mesd, LRP chaperone MESD, Gallus gallus

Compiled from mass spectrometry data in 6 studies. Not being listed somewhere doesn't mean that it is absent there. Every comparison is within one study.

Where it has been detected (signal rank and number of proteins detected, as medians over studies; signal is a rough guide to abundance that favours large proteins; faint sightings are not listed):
- liver: no. 1100 of 5300 (1 study)
- brain: no. 1600 of 6300 (1 study)
- DT40 cells: no. 1800 of 5100 (2 studies, 1200 to 2400)
- midbrain: no. 1900 of 5800 (1 study)
- bursa of Fabricius (Gallus gallus with Reticuloendotheliosis virus): no. 2300 of 5600 (1 study)